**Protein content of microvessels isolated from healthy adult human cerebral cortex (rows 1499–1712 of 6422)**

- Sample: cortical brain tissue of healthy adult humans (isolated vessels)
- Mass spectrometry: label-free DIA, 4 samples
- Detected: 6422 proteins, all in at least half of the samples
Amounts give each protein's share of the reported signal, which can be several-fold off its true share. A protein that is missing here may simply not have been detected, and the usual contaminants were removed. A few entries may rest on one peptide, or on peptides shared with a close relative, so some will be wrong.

| gene | accession | description | share (ppm) |
| --- | --- | --- | --- |
| EIF2S1 | P05198 | Eukaryotic translation initiation factor 2 subunit 1 | 81 |
| GAA | P10253 | Lysosomal alpha-glucosidase | 81 |
| THOC2 | Q8NI27 | THO complex subunit 2 | 81 |
| PTDSS2 | Q9BVG9 | Phosphatidylserine synthase 2 | 81 |
| GPC1 | P35052 | Glypican-1 | 81 |
| ANP32A | P39687 | Acidic leucine-rich nuclear phosphoprotein 32 family member A | 80 |
| PLIN3 | O60664 | Perilipin-3 | 80 |
| C1QB | P02746 | Complement C1q subcomponent subunit B | 80 |
| MAP4K4 | O95819 | Mitogen-activated protein kinase kinase kinase kinase 4 | 80 |
| FYN | P06241 | Tyrosine-protein kinase Fyn | 80 |
| SMARCA5 | O60264 | SWI/SNF-related matrix-associated actin-dependent regulator of chromatin subfamily A member 5 | 80 |
| VASP | P50552 | Vasodilator-stimulated phosphoprotein | 80 |
| NPC2 | P61916 | NPC intracellular cholesterol transporter 2 | 80 |
| SSB | P05455 | Lupus La protein | 79 |
| HMGB2 | P26583 | High mobility group protein B2 | 79 |
| CNTNAP1 | P78357 | Contactin-associated protein 1 | 79 |
| COBLL1 | Q53SF7 | Cordon-bleu protein-like 1 | 79 |
| ERLIN1 | O75477 | Erlin-1 | 79 |
| PSMC2 | P35998 | 26S proteasome regulatory subunit 7 | 79 |
| PSMC4 | P43686 | 26S proteasome regulatory subunit 6B | 79 |
| BPNT2 | Q9NX62 | Golgi-resident adenosine 3',5'-bisphosphate 3'-phosphatase | 79 |
| TST | Q16762 | Thiosulfate sulfurtransferase | 79 |
| UFSP2 | Q9NUQ7 | Ufm1-specific protease 2 | 79 |
| RPS28 | P62857 | Small ribosomal subunit protein eS28 | 79 |
| SGPL1 | O95470 | Sphingosine-1-phosphate lyase 1 | 79 |
| CORO1B | Q9BR76 | Coronin-1B | 78 |
| TM7SF2 | O76062 | Delta(14)-sterol reductase TM7SF2 | 78 |
| BCS1L | Q9Y276 | Mitochondrial chaperone BCS1 | 78 |
| CNN1 | P51911 | Calponin-1 | 78 |
| PRKAR1A | P10644 | cAMP-dependent protein kinase type I-alpha regulatory subunit | 78 |
| CORO1A | P31146 | Coronin-1A | 78 |
| TSPAN8 | P19075 | Tetraspanin-8 | 78 |
| EXOC2 | Q96KP1 | Exocyst complex component 2 | 78 |
| CD99 | P14209 | CD99 antigen | 78 |
| FAM3C | Q92520 | Protein FAM3C | 78 |
| ADIRF | Q15847 | Adipogenesis regulatory factor | 78 |
| RAP2A | P10114 | Ras-related protein Rap-2a | 78 |
| AFDN | P55196 | Afadin | 78 |
| COL12A1 | Q99715 | Collagen alpha-1(XII) chain | 78 |
| ARPC3 | O15145 | Actin-related protein 2/3 complex subunit 3 | 77 |
| TFG | Q92734 | Protein TFG | 77 |
| LAMTOR1 | Q6IAA8 | Ragulator complex protein LAMTOR1 | 77 |
| ABCB8 | Q9NUT2 | Mitochondrial potassium channel ATP-binding subunit | 77 |
| PSMD11 | O00231 | 26S proteasome non-ATPase regulatory subunit 11 | 77 |
| PRPF3 | O43395 | U4/U6 small nuclear ribonucleoprotein Prp3 | 77 |
| SAFB | Q15424 | Scaffold attachment factor B1 | 77 |
| SPTLC1 | O15269 | Serine palmitoyltransferase 1 | 77 |
| NCAM2 | O15394 | Neural cell adhesion molecule 2 | 77 |
| DHX38 | Q92620 | Pre-mRNA-splicing factor ATP-dependent RNA helicase PRP16 | 77 |
| HLA-H | P01893 | Putative HLA class I histocompatibility antigen, alpha chain H | 77 |
| SF3B4 | Q15427 | Splicing factor 3B subunit 4 | 77 |
| PRRT2 | Q7Z6L0 | Proline-rich transmembrane protein 2 | 76 |
| SCRN1 | Q12765 | Secernin-1 | 76 |
| POMGNT2 | Q8NAT1 | Protein O-linked-mannose beta-1,4-N-acetylglucosaminyltransferase 2 | 76 |
| CEMIP2 | Q9UHN6 | Cell surface hyaluronidase CEMIP2 | 76 |
| WARS1 | P23381 | Tryptophan--tRNA ligase, cytoplasmic | 76 |
| TTC7B | Q86TV6 | Tetratricopeptide repeat protein 7B | 76 |
| MIF | P14174 | Macrophage migration inhibitory factor | 76 |
| WBP2 | Q969T9 | WW domain-binding protein 2 | 76 |
| DPYSL3 | Q14195 | Dihydropyrimidinase-related protein 3 | 76 |
| RO60 | P10155 | RNA-binding protein RO60 | 76 |
| CYBB | P04839 | NADPH oxidase 2 | 75 |
| NUP62 | P37198 | Nuclear pore glycoprotein p62 | 75 |
| KANK3 | Q6NY19 | KN motif and ankyrin repeat domain-containing protein 3 | 75 |
| RAD23B | P54727 | UV excision repair protein RAD23 homolog B | 75 |
| CD93 | Q9NPY3 | Complement component C1q receptor | 75 |
| MBLAC2 | Q68D91 | Acyl-coenzyme A thioesterase MBLAC2 | 75 |
| BCKDHB | P21953 | 2-oxoisovalerate dehydrogenase subunit beta, mitochondrial | 75 |
| PLCB1 | Q9NQ66 | 1-phosphatidylinositol 4,5-bisphosphate phosphodiesterase beta-1 | 75 |
| TMEM65 | Q6PI78 | Transmembrane protein 65 | 75 |
| SUN2 | Q9UH99 | SUN domain-containing protein 2 | 75 |
| TAGLN | Q01995 | Transgelin | 75 |
| PLD3 | Q8IV08 | 5'-3' exonuclease PLD3 | 75 |
| LAMB1 | P07942 | Laminin subunit beta-1 | 75 |
| EXOC5 | O00471 | Exocyst complex component 5 | 74 |
| UTRN | P46939 | Utrophin | 74 |
| ACLY | P53396 | ATP-citrate synthase | 74 |
| TXNL1 | O43396 | Thioredoxin-like protein 1 | 74 |
| PDLIM5 | Q96HC4 | PDZ and LIM domain protein 5 | 74 |
| ACSL1 | P33121 | Long-chain-fatty-acid--CoA ligase 1 | 74 |
| MYO6 | Q9UM54 | Unconventional myosin-VI | 74 |
| LEMD3 | Q9Y2U8 | Inner nuclear membrane protein Man1 | 74 |
| RDH14 | Q9HBH5 | Retinol dehydrogenase 14 | 74 |
| TSPAN4 | O14817 | Tetraspanin-4 | 74 |
| TMOD2 | Q9NZR1 | Tropomodulin-2 | 74 |
| ACOT13 | Q9NPJ3 | Acyl-coenzyme A thioesterase 13 | 74 |
| SPIN1 | Q9Y657 | Spindlin-1 | 73 |
| GGT7 | Q9UJ14 | Glutathione hydrolase 7 | 73 |
| PRKRA | O75569 | Interferon-inducible double-stranded RNA-dependent protein kinase activator A | 73 |
| PIGR | P01833 | Polymeric immunoglobulin receptor | 73 |
| EIF6 | P56537 | Eukaryotic translation initiation factor 6 | 73 |
| PRCP | P42785 | Lysosomal Pro-X carboxypeptidase | 73 |
| DHCR7 | Q9UBM7 | 7-dehydrocholesterol reductase | 73 |
| COX4I2 | Q96KJ9 | Cytochrome c oxidase subunit 4 isoform 2, mitochondrial | 73 |
| NCAN | O14594 | Neurocan core protein | 73 |
| NDUFB5 | O43674 | NADH dehydrogenase [ubiquinone] 1 beta subcomplex subunit 5, mitochondrial | 73 |
| KPNA3 | O00505 | Importin subunit alpha-4 | 73 |
| DCN | P07585 | Decorin | 73 |
| PLPP3 | O14495 | Phospholipid phosphatase 3 | 72 |
| PMPCA | Q10713 | Mitochondrial-processing peptidase subunit alpha | 72 |
| TGOLN2 | O43493 | Trans-Golgi network integral membrane protein 2 | 72 |
| EXOC4 | Q96A65 | Exocyst complex component 4 | 72 |
| MYCL/MYCLP1 | P12524 | Protein L-Myc | 72 |
| STMN1 | P16949 | Stathmin | 72 |
| SART3 | Q15020 | Spliceosome associated factor 3, U4/U6 recycling protein | 72 |
| OCIAD1 | Q9NX40 | OCIA domain-containing protein 1 | 72 |
| CDH13 | P55290 | Cadherin-13 | 72 |
| SERPINI1 | Q99574 | Neuroserpin | 72 |
| GTF2I | P78347 | General transcription factor II-I | 72 |
| ACSL5 | Q9ULC5 | Long-chain-fatty-acid--CoA ligase 5 | 72 |
| HAGH | Q16775 | Hydroxyacylglutathione hydrolase, mitochondrial | 72 |
| LRRTM4 | Q86VH4 | Leucine-rich repeat transmembrane neuronal protein 4 | 72 |
| DDX5 | P17844 | Probable ATP-dependent RNA helicase DDX5 | 72 |
| DEK | P35659 | Protein DEK | 71 |
| IK | Q13123 | Protein Red | 71 |
| DIP2B | Q9P265 | Disco-interacting protein 2 homolog B | 71 |
| TOLLIP | Q9H0E2 | Toll-interacting protein | 71 |
| IGF2R | P11717 | Cation-independent mannose-6-phosphate receptor | 71 |
| COL4A2 | P08572 | Collagen alpha-2(IV) chain | 71 |
| OLA1 | Q9NTK5 | Obg-like ATPase 1 | 71 |
| MOSPD2 | Q8NHP6 | Motile sperm domain-containing protein 2 | 71 |
| HMOX2 | P30519 | Heme oxygenase 2 | 71 |
| AAAS | Q9NRG9 | Aladin | 71 |
| RPL21 | P46778 | Large ribosomal subunit protein eL21 | 71 |
| PSMC5 | P62195 | 26S proteasome regulatory subunit 8 | 71 |
| ALG2 | Q9H553 | Alpha-1,3/1,6-mannosyltransferase ALG2 | 71 |
| EIF3H | O15372 | Eukaryotic translation initiation factor 3 subunit H | 71 |
| HEXB | P07686 | Beta-hexosaminidase subunit beta | 71 |
| PSMD2 | Q13200 | 26S proteasome non-ATPase regulatory subunit 2 | 71 |
| MAG | P20916 | Myelin-associated glycoprotein | 70 |
| FMNL2 | Q96PY5 | Formin-like protein 2 | 70 |
| CADM3 | Q8N126 | Cell adhesion molecule 3 | 70 |
| THOC6 | Q86W42 | THO complex subunit 6 | 70 |
| NIPA1 | Q7RTP0 | Magnesium transporter NIPA1 | 70 |
| CNPY2 | Q9Y2B0 | Protein canopy homolog 2 | 70 |
| GLOD4 | Q9HC38 | Glyoxalase domain-containing protein 4 | 70 |
| NDUFS5 | O43920 | NADH dehydrogenase [ubiquinone] iron-sulfur protein 5 | 70 |
| IER5 | Q5VY09 | Immediate early response gene 5 protein | 70 |
| FUT8 | Q9BYC5 | Alpha-(1,6)-fucosyltransferase | 70 |
| TMUB1 | Q9BVT8 | Transmembrane and ubiquitin-like domain-containing protein 1 | 70 |
| NES | P48681 | Nestin | 70 |
| KPNA6 | O60684 | Importin subunit alpha-7 | 70 |
| POLR2E | P19388 | DNA-directed RNA polymerases I, II, and III subunit RPABC1 | 70 |
| KYAT3 | Q6YP21 | Kynurenine--oxoglutarate transaminase 3 | 70 |
| KPNA1 | P52294 | Importin subunit alpha-5 | 69 |
| HPRT1 | P00492 | Hypoxanthine-guanine phosphoribosyltransferase | 69 |
| LANCL2 | Q9NS86 | LanC-like protein 2 | 69 |
| NDUFB4 | O95168 | NADH dehydrogenase [ubiquinone] 1 beta subcomplex subunit 4 | 69 |
| NSF | P46459 | Vesicle-fusing ATPase | 69 |
| AUH | Q13825 | Methylglutaconyl-CoA hydratase, mitochondrial | 69 |
| RPS27 | P42677 | Small ribosomal subunit protein eS27 | 69 |
| ATP2A3 | Q93084 | Sarcoplasmic/endoplasmic reticulum calcium ATPase 3 | 69 |
| TRIQK | Q629K1 | Triple QxxK/R motif-containing protein | 69 |
| NDUFB8 | O95169 | NADH dehydrogenase [ubiquinone] 1 beta subcomplex subunit 8, mitochondrial | 69 |
| ARHGEF6 | Q15052 | Rho guanine nucleotide exchange factor 6 | 69 |
| H6PD | O95479 | GDH/6PGL endoplasmic bifunctional protein | 68 |
| JAM2 | P57087 | Junctional adhesion molecule B | 68 |
| SNAP23 | O00161 | Synaptosomal-associated protein 23 | 68 |
| MAPRE1 | Q15691 | Microtubule-associated protein RP/EB family member 1 | 68 |
| NME3 | Q13232 | Nucleoside diphosphate kinase 3 | 68 |
| TAPT1 | Q6NXT6 | Transmembrane anterior posterior transformation protein 1 homolog | 68 |
| KPNA4 | O00629 | Importin subunit alpha-3 | 68 |
| LACTB | P83111 | Serine beta-lactamase-like protein LACTB, mitochondrial | 68 |
| TMEM33 | P57088 | Transmembrane protein 33 | 68 |
| PSMA2 | P25787 | Proteasome subunit alpha type-2 | 68 |
| SCFD1 | Q8WVM8 | Sec1 family domain-containing protein 1 | 68 |
| HLA-E | P13747 | HLA class I histocompatibility antigen, alpha chain E | 68 |
| CADPS | Q9ULU8 | Calcium-dependent secretion activator 1 | 68 |
| TMOD1 | P28289 | Tropomodulin-1 | 68 |
| MTX1 | Q13505 | Metaxin-1 | 68 |
| NEBL | O76041 | Nebulette | 68 |
| ARRB1 | P49407 | Beta-arrestin-1 | 68 |
| CPQ | Q9Y646 | Carboxypeptidase Q | 68 |
| PSMB9 | P28065 | Proteasome subunit beta type-9 | 68 |
| CSPG4 | Q6UVK1 | Chondroitin sulfate proteoglycan 4 | 68 |
| LIMA1 | Q9UHB6 | LIM domain and actin-binding protein 1 | 68 |
| SNTA1 | Q13424 | Alpha-1-syntrophin | 68 |
| RER1 | O15258 | Protein RER1 | 68 |
| AGPS | O00116 | Alkyldihydroxyacetonephosphate synthase, peroxisomal | 68 |
| MPZL1 | O95297 | Myelin protein zero-like protein 1 | 67 |
| RPL36AL | Q969Q0 | Ribosomal protein eL42-like | 67 |
| FMR1 | Q06787 | Fragile X messenger ribonucleoprotein 1 | 67 |
| CYBC1 | Q9BQA9 | Cytochrome b-245 chaperone 1 | 67 |
| NIBAN2 | Q96TA1 | Protein Niban 2 | 67 |
| GPR37L1 | O60883 | G-protein coupled receptor 37-like 1 | 67 |
| RAB33B | Q9H082 | Ras-related protein Rab-33B | 67 |
| APOOL | Q6UXV4 | MICOS complex subunit MIC27 | 67 |
| CBR4 | Q8N4T8 | 3-oxoacyl-[acyl-carrier-protein] reductase | 67 |
| PLA2G4A | P47712 | Cytosolic phospholipase A2 | 67 |
| RBM25 | P49756 | RNA-binding protein 25 | 67 |
| RAB4B | P61018 | Ras-related protein Rab-4B | 67 |
| LNPEP | Q9UIQ6 | Leucyl-cystinyl aminopeptidase | 66 |
| EHD4 | Q9H223 | EH domain-containing protein 4 | 66 |
| TMPPE | Q6ZT21 | Transmembrane protein with metallophosphoesterase domain | 66 |
| PUF60 | Q9UHX1 | Poly(U)-binding-splicing factor PUF60 | 66 |
| SERBP1 | Q8NC51 | SERPINE1 mRNA-binding protein 1 | 66 |
| ARF4 | P18085 | ADP-ribosylation factor 4 | 66 |
| NUDT21 | O43809 | Cleavage and polyadenylation specificity factor subunit 5 | 66 |
| PTPRB | P23467 | Receptor-type tyrosine-protein phosphatase beta | 66 |
| SPCS1 | Q9Y6A9 | Signal peptidase complex subunit 1 | 66 |
| OAT | P04181 | Ornithine aminotransferase, mitochondrial | 66 |
| PIP4K2B | P78356 | Phosphatidylinositol 5-phosphate 4-kinase type-2 beta | 66 |
| RANBP2 | P49792 | E3 SUMO-protein ligase RanBP2 | 66 |
| GRIA2 | P42262 | Glutamate receptor 2 | 66 |
| SDR39U1 | Q9NRG7 | Epimerase family protein SDR39U1 | 65 |
| DKC1 | O60832 | H/ACA ribonucleoprotein complex subunit DKC1 | 65 |
| MRPL9 | Q9BYD2 | Large ribosomal subunit protein bL9m | 65 |
| CA5B | Q9Y2D0 | Carbonic anhydrase 5B, mitochondrial | 65 |
| AGO1 | Q9UL18 | Protein argonaute-1 | 65 |
| TBL1XR1 | Q9BZK7 | F-box-like/WD repeat-containing protein TBL1XR1 | 65 |
| AHCY | P23526 | Adenosylhomocysteinase | 65 |
| RDH13 | Q8NBN7 | Retinol dehydrogenase 13 | 65 |
| MPRIP | Q6WCQ1 | Myosin phosphatase Rho-interacting protein | 65 |
| CBX5 | P45973 | Chromobox protein homolog 5 | 65 |